PC O-37:9

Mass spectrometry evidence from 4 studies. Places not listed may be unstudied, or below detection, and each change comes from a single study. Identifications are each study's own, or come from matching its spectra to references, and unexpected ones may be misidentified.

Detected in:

* HCT116 spheroids (Homo sapiens)  1 study
* HT-29 spheroids (Homo sapiens)  1 study
* blood plasma (Homo sapiens)  1 study
* lung (Mus musculus)  1 study
* mPDAC1 cells (Mus musculus)  1 study
* pancreatic cancer cells (Mus musculus)  1 study

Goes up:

* tung oil-BSA vs fatty acid-free BSA, cells in TIFM, in mouse mPDAC1 pancreatic cancer cells cultured in TIFM (tumor interstitial fluid medium): 46-fold (n=3)

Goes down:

* lipid-depleted vs lipid-replete serum, in TIFM, in KrasG12D; Trp53-null mouse pancreatic ductal adenocarcinoma cells (mPDAC1) cultured in TIFM: 4-fold (n=3)
* arginine supplementation (1.149 mM) vs none, in TIFM with lipid-replete serum, in KrasG12D; Trp53-null mouse pancreatic ductal adenocarcinoma cells (mPDAC1) cultured in TIFM supplemented with 1.149 mM arginine vs KrasG12D; Trp53-null mouse pancreatic ductal adenocarcinoma cells (mPDAC1) cultured in TIFM: 3.2-fold (n=3)